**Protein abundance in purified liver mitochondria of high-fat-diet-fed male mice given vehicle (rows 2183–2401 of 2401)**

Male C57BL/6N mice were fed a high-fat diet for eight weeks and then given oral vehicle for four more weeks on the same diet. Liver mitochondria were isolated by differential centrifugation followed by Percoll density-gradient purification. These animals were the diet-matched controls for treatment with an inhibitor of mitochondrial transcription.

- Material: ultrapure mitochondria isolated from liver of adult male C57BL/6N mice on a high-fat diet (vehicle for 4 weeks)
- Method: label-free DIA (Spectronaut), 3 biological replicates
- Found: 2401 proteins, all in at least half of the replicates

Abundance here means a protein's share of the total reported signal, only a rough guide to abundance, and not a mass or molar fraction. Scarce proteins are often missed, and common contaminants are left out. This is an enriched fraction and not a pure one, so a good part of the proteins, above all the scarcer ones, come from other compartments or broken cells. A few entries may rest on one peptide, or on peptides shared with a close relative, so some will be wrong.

Naca (Nascent polypeptide-associated complex subunit alpha, muscle-specific form): 6 ppm; Angel2 (Protein angel homolog 2): 6 ppm; Eif2s3x/Eif2s3y (Eukaryotic translation initiation factor 2 subunit 3, X-linked): 6 ppm; Dusp3 (Dual specificity protein phosphatase 3): 6 ppm; Trex1 (Three-prime repair exonuclease 1): 5.9 ppm; Elac2 (Zinc phosphodiesterase ELAC protein 2): 5.9 ppm; B3gat3 (Galactosylgalactosylxylosylprotein 3-beta-glucuronosyltransferase 3): 5.9 ppm; Set (Protein SET): 5.8 ppm; Sh3bgrl (Adapter Sh3bgrl): 5.8 ppm; Ldlr (Low-density lipoprotein receptor): 5.8 ppm; F9 (Coagulation factor IX): 5.8 ppm; Tmem106b (Transmembrane protein 106B): 5.7 ppm; Dync1i2 (Cytoplasmic dynein 1 intermediate chain 2): 5.7 ppm; Aasdhppt (L-aminoadipate-semialdehyde dehydrogenase-phosphopantetheinyl transferase): 5.7 ppm; Nudt9 (ADP-ribose pyrophosphatase, mitochondrial): 5.7 ppm; Mospd2 (Motile sperm domain-containing protein 2): 5.6 ppm; Cr1l (Complement component receptor 1-like protein): 5.6 ppm; Zw10 (Centromere/kinetochore protein zw10 homolog): 5.6 ppm; Shpk (Sedoheptulokinase): 5.6 ppm; Lamtor3 (Ragulator complex protein LAMTOR3): 5.6 ppm; Napg (Gamma-soluble NSF attachment protein): 5.5 ppm; Slc1a2 (Excitatory amino acid transporter 2): 5.5 ppm; C8b (Complement component C8 beta chain): 5.5 ppm; Gpat4 (Glycerol-3-phosphate acyltransferase 4): 5.4 ppm; Myl1 (Myosin light chain 1/3, skeletal muscle isoform): 5.4 ppm, found in 2 of 3; Rcc1l (RCC1-like G exchanging factor-like protein): 5.4 ppm.
Cyp17a1 (Steroid 17-alpha-hydroxylase/17,20 lyase): 5.4 ppm; Cask (Peripheral plasma membrane protein CASK): 5.4 ppm; Retreg2 (Reticulophagy regulator 2): 5.4 ppm; Pemt (Phosphatidylethanolamine N-methyltransferase): 5.3 ppm; Ddb1 (DNA damage-binding protein 1): 5.3 ppm; Asah2 (Neutral ceramidase): 5.3 ppm; Serpina6 (Corticosteroid-binding globulin): 5.3 ppm; Sec16a (Protein transport protein Sec16A): 5.3 ppm; Tmem242 (Transmembrane protein 242): 5.3 ppm; C1qb (Complement C1q subcomponent subunit B): 5.3 ppm; F12 (Coagulation factor XII): 5.2 ppm; Ece1 (Endothelin-converting enzyme 1): 5.2 ppm; Abcg8 (ATP-binding cassette sub-family G member 8): 5.2 ppm; Abhd4 ((Lyso)-N-acylphosphatidylethanolamine lipase): 5.2 ppm; Klkb1 (Plasma kallikrein): 5.2 ppm; Cnbp (CCHC-type zinc finger nucleic acid binding protein): 5.2 ppm; Ptprd (Receptor-type tyrosine-protein phosphatase delta): 5.2 ppm; Mterf2 (Transcription termination factor 2, mitochondrial): 5.2 ppm; Prepl (Prolyl endopeptidase-like): 5.2 ppm; Snx6/Snx5 (Sorting nexin-6): 5.1 ppm; Tor1b (Torsin-1B): 5.1 ppm; Tpd52l2 (Tumor protein D54): 5.1 ppm; Ptgs1 (Prostaglandin G/H synthase 1): 5.1 ppm; Carhsp1 (Calcium-regulated heat stable protein 1): 5.1 ppm; Banf1 (Barrier-to-autointegration factor): 5.1 ppm; Tmprss6 (Transmembrane protease serine 6): 5 ppm.
Ankle2 (Ankyrin repeat and LEM domain-containing protein 2): 5 ppm; Kng2 (Kininogen 2): 5 ppm; Atp6v1c1 (V-type proton ATPase subunit C 1): 5 ppm; Lyrm9 (LYR motif-containing protein 9): 5 ppm; Pin4 (Peptidyl-prolyl cis-trans isomerase NIMA-interacting 4): 5 ppm; Igfbp7 (Insulin-like growth factor-binding protein 7): 4.9 ppm; Clec2d (C-type lectin domain family 2 member D): 4.9 ppm; Ywhah (14-3-3 protein eta): 4.9 ppm; Gckr (Glucokinase regulatory protein): 4.9 ppm; Stx4 (Syntaxin-4): 4.9 ppm; Srp72 (Signal recognition particle subunit SRP72): 4.9 ppm; Klhdc7a (Kelch domain-containing protein 7A): 4.9 ppm; Dhx15 (ATP-dependent RNA helicase DHX15): 4.8 ppm; Hnrnpa3 (Heterogeneous nuclear ribonucleoprotein A3): 4.8 ppm; Eif2ak2 (Interferon-induced, double-stranded RNA-activated protein kinase): 4.8 ppm; Igfbp2 (Insulin-like growth factor-binding protein 2): 4.7 ppm; Atp2b1 (Plasma membrane calcium-transporting ATPase 1): 4.7 ppm; Grpel2 (GrpE protein homolog 2, mitochondrial): 4.7 ppm; Septin11 (Septin-11): 4.6 ppm; Pi4k2a (Phosphatidylinositol 4-kinase type 2-alpha): 4.6 ppm; Jtb (Protein JTB): 4.6 ppm, found in 2 of 3; Ppt2 (Lysosomal thioesterase PPT2): 4.6 ppm; Gabarapl2 (Gamma-aminobutyric acid receptor-associated protein-like 2): 4.6 ppm; Galns (N-acetylgalactosamine-6-sulfatase): 4.5 ppm; Chpt1 (Cholinephosphotransferase 1): 4.5 ppm; Fkbp4 (Peptidyl-prolyl cis-trans isomerase FKBP4): 4.5 ppm.
Upb1 (Beta-ureidopropionase): 4.5 ppm, found in 2 of 3; Taldo1 (Transaldolase): 4.4 ppm; Cdc42bpb (Serine/threonine-protein kinase MRCK beta): 4.4 ppm; Masp1 (Mannan-binding lectin serine protease 1): 4.4 ppm; Cyp4a12b (Cytochrome P450 4A12B): 4.4 ppm; Slc2a9 (Solute carrier family 2, facilitated glucose transporter member 9): 4.4 ppm; Pttg1ip (Pituitary tumor-transforming gene 1 protein-interacting protein): 4.3 ppm; Ctss (Cathepsin S): 4.3 ppm; Abcc3 (ATP-binding cassette sub-family C member 3): 4.3 ppm; Rack1 (Small ribosomal subunit protein RACK1): 4.2 ppm; Alg9 (Alpha-1,2-mannosyltransferase ALG9): 4.2 ppm; Acaca (Acetyl-CoA carboxylase 1): 4.2 ppm; Psmc2 (26S proteasome regulatory subunit 7): 4.1 ppm; Slc35a4 (Probable UDP-sugar transporter protein SLC35A4): 4.1 ppm; Cd74 (H-2 class II histocompatibility antigen gamma chain): 4.1 ppm; Npepps (Puromycin-sensitive aminopeptidase): 4.1 ppm; Alad (Delta-aminolevulinic acid dehydratase): 4 ppm; Cfi (Complement factor I): 4 ppm; Sft2d2 (Vesicle transport protein SFT2B): 3.9 ppm; Rbm46/A1cf/Rbm47 (Probable RNA-binding protein 46): 3.9 ppm; Arcn1 (Coatomer subunit delta): 3.9 ppm, found in 2 of 3; Psmd8 (26S proteasome non-ATPase regulatory subunit 8): 3.9 ppm; Rcn2 (Reticulocalbin-2): 3.9 ppm, found in 2 of 3; Cacybp (Calcyclin-binding protein): 3.9 ppm; F13b (Coagulation factor XIII B chain): 3.8 ppm; Serbp1 (SERPINE1 mRNA-binding protein 1): 3.8 ppm.
Slc35e1 (Solute carrier family 35 member E1): 3.8 ppm; Marcksl1 (MARCKS-related protein): 3.8 ppm; Nbas (Neuroblastoma-amplified sequence): 3.8 ppm; Atp6ap1 (V-type proton ATPase subunit S1): 3.8 ppm; Tsg101 (Tumor susceptibility gene 101 protein): 3.8 ppm; Thrap3 (Thyroid hormone receptor-associated protein 3): 3.8 ppm; Prkra (Interferon-inducible double-stranded RNA-dependent protein kinase activator A): 3.8 ppm; Fcgrt (IgG receptor FcRn large subunit p51): 3.7 ppm; St13 (Hsc70-interacting protein): 3.7 ppm; Jup (Junction plakoglobin): 3.7 ppm; Col4a2 (Collagen alpha-2(IV) chain): 3.7 ppm, found in 2 of 3; Abcc2 (ATP-binding cassette sub-family C member 2): 3.6 ppm; Gclm (Glutamate--cysteine ligase regulatory subunit): 3.6 ppm; Golga5 (Golgin subfamily A member 5): 3.6 ppm; Orm1 (Alpha-1-acid glycoprotein 1): 3.6 ppm; Mettl15 (12S rRNA N(4)-cytidine methyltransferase METTL15): 3.5 ppm; Farp2 (FERM, ARHGEF and pleckstrin domain-containing protein 2): 3.5 ppm; Basp1 (Brain acid soluble protein 1): 3.5 ppm; Sun2 (SUN domain-containing protein 2): 3.5 ppm; Clint1 (Clathrin interactor 1): 3.5 ppm, found in 2 of 3; Ipo5 (Importin-5): 3.5 ppm; Eif3a (Eukaryotic translation initiation factor 3 subunit A): 3.4 ppm; Psmc4 (26S proteasome regulatory subunit 6B): 3.4 ppm, found in 2 of 3; Csad (Cysteine sulfinic acid decarboxylase): 3.4 ppm; Vps35 (Vacuolar protein sorting-associated protein 35): 3.4 ppm; Tpm1 (Tropomyosin alpha-1 chain): 3.3 ppm.
Vnn3 (Vascular non-inflammatory molecule 3): 3.3 ppm; Abhd18 (Protein ABHD18): 3.3 ppm; Tgm2 (Protein-glutamine gamma-glutamyltransferase 2): 3.3 ppm; Ugt2a2/Ugt2a1 (UDP-glucuronosyltransferase 2A2): 3.2 ppm; Gtpbp10 (GTP-binding protein 10): 3.2 ppm; Arsa (Arylsulfatase A): 3.2 ppm, found in 2 of 3; Tmtc3 (Protein O-mannosyl-transferase TMTC3): 3.1 ppm; Cybb (NADPH oxidase 2): 3.1 ppm; Parva/Parvb (Alpha-parvin): 3.1 ppm; Anxa4 (Annexin A4): 3 ppm; Cxadr (Coxsackievirus and adenovirus receptor homolog): 3 ppm; Upf1 (Regulator of nonsense transcripts 1): 3 ppm; Gys2 (Glycogen [starch] synthase, liver): 2.9 ppm; Apon (Apolipoprotein N): 2.9 ppm; Sec11c (Signal peptidase complex catalytic subunit SEC11C): 2.9 ppm; Man1a2 (Mannosyl-oligosaccharide 1,2-alpha-mannosidase IB): 2.8 ppm; Eif3f (Eukaryotic translation initiation factor 3 subunit F): 2.8 ppm; Galnt2 (Polypeptide N-acetylgalactosaminyltransferase 2): 2.7 ppm; Deptor (DEP domain-containing mTOR-interacting protein): 2.7 ppm; Cndp2 (Cytosolic non-specific dipeptidase): 2.6 ppm, found in 2 of 3; Strn (Striatin): 2.6 ppm; Xrcc6 (X-ray repair cross-complementing protein 6): 2.6 ppm, found in 2 of 3; Pycr3 (Pyrroline-5-carboxylate reductase 3): 2.6 ppm, found in 2 of 3; Pkm (Pyruvate kinase PKM): 2.6 ppm; Eif3h (Eukaryotic translation initiation factor 3 subunit H): 2.6 ppm; Ttll12 (Tubulin--tyrosine ligase-like protein 12): 2.5 ppm, found in 2 of 3.
Saysd1 (SAYSvFN domain-containing protein 1): 2.5 ppm, found in 2 of 3; Ptprf (Receptor-type tyrosine-protein phosphatase F): 2.5 ppm; Thrsp (Thyroid hormone-inducible hepatic protein): 2.5 ppm; Tm6sf2 (Transmembrane 6 superfamily member 2): 2.5 ppm; Ptma (Prothymosin alpha): 2.5 ppm; Dmd (Dystrophin): 2.4 ppm; Hemk1 (MTRF1L release factor glutamine methyltransferase): 2.4 ppm; Csnk2b (Casein kinase II subunit beta): 2.4 ppm; Eif3e (Eukaryotic translation initiation factor 3 subunit E): 2.3 ppm; Golga3 (Golgin subfamily A member 3): 2.3 ppm; Golga2 (Golgin subfamily A member 2): 2.3 ppm, found in 2 of 3; Nudt13 (NAD(P)H pyrophosphatase NUDT13, mitochondrial): 2.2 ppm; Gpi (Glucose-6-phosphate isomerase): 2.1 ppm; Slc35d1 (Nucleotide sugar transporter SLC35D1): 2 ppm; Vwf (von Willebrand factor): 2 ppm; Myo19 (Unconventional myosin-XIX): 2 ppm; Rad23b (UV excision repair protein RAD23 homolog B): 2 ppm, found in 2 of 3; Myh10 (Myosin-10): 2 ppm; Rnase4 (Ribonuclease 4): 2 ppm; Bcap29 (B-cell receptor-associated protein 29): 1.9 ppm; Mrs2 (Magnesium transporter MRS2 homolog, mitochondrial): 1.9 ppm, found in 2 of 3; Rnf5 (E3 ubiquitin-protein ligase RNF5): 1.9 ppm; Snx4 (Sorting nexin-4): 1.9 ppm, found in 2 of 3; Sgk2 (Serine/threonine-protein kinase Sgk2): 1.9 ppm, found in 2 of 3; Mfsd1 (Lysosomal dipeptide transporter MFSD1): 1.8 ppm; Vsig4 (V-set and immunoglobulin domain-containing 4): 1.8 ppm.
Nedd4 (E3 ubiquitin-protein ligase NEDD4): 1.8 ppm; Cyp11a1 (Cholesterol side-chain cleavage enzyme, mitochondrial): 1.7 ppm, found in 2 of 3; H2-Ab1 (H-2 class II histocompatibility antigen, A beta chain): 1.7 ppm; Pak2 (Serine/threonine-protein kinase PAK 2): 1.7 ppm; Tpst1 (Protein-tyrosine sulfotransferase 1): 1.7 ppm; Hnrnpa1 (Heterogeneous nuclear ribonucleoprotein A1): 1.7 ppm; Psme3 (Proteasome activator complex subunit 3): 1.7 ppm, found in 2 of 3; Oplah (5-oxoprolinase): 1.6 ppm; Pofut1 (GDP-fucose protein O-fucosyltransferase 1): 1.6 ppm; C1galt1 (Glycoprotein-N-acetylgalactosamine 3-beta-galactosyltransferase 1): 1.5 ppm, found in 2 of 3; Lifr (Leukemia inhibitory factor receptor): 1.5 ppm, found in 2 of 3; FAM120A (Constitutive coactivator of PPAR-gamma-like protein 1): 1.5 ppm, found in 2 of 3; Eps15 (Epidermal growth factor receptor substrate 15): 1.5 ppm; Abraxas2 (BRISC complex subunit Abraxas 2): 1.5 ppm; Smim11 (Small integral membrane protein 11): 1.4 ppm; Atp6v1h (V-type proton ATPase subunit H): 1.4 ppm; Gas2 (Growth arrest-specific protein 2): 1.3 ppm, found in 2 of 3; Pigk (GPI-anchor transamidase): 1.3 ppm, found in 2 of 3; Acacb (Acetyl-CoA carboxylase 2): 1.3 ppm; Abcf1 (ATP-binding cassette sub-family F member 1): 1.2 ppm; Gtpbp6 (Putative GTP-binding protein 6): 1.2 ppm; Lmnb1 (Lamin-B1): 1.1 ppm, found in 2 of 3; Lipt2 (Octanoyl-[acyl-carrier-protein]:protein N-octanoyltransferase LIPT2, mitochondrial): 1.1 ppm; Sqle (Squalene monooxygenase): 1.1 ppm; Slc38a10 (Solute carrier family 38 member 10): 1.1 ppm; Mtfr1 (Mitochondrial fission regulator 1): 1 ppm, found in 2 of 3.
Arhgap35 (Rho GTPase-activating protein 35): 0.88 ppm; Mpp1 (55 kDa erythrocyte membrane protein): 0.86 ppm, found in 2 of 3; Galnt1 (Polypeptide N-acetylgalactosaminyltransferase 1): 0.86 ppm; Ucp1 (Mitochondrial brown fat uncoupling protein 1): 0.85 ppm, found in 2 of 3; Rab8b (Ras-related protein Rab-8B): 0.69 ppm; Rnf149 (E3 ubiquitin-protein ligase RNF149): 0.65 ppm, found in 2 of 3; Hspg2 (Basement membrane-specific heparan sulfate proteoglycan core protein): 0.58 ppm; Siglec1 (Sialoadhesin): 0.47 ppm, found in 2 of 3; Creb3l3 (Cyclic AMP-responsive element-binding protein 3-like protein 3): 0.32 ppm, found in 2 of 3; Folr2 (Folate receptor beta): 0.27 ppm, found in 2 of 3; Prps1 (Ribose-phosphate pyrophosphokinase 1): 0.21 ppm, found in 2 of 3.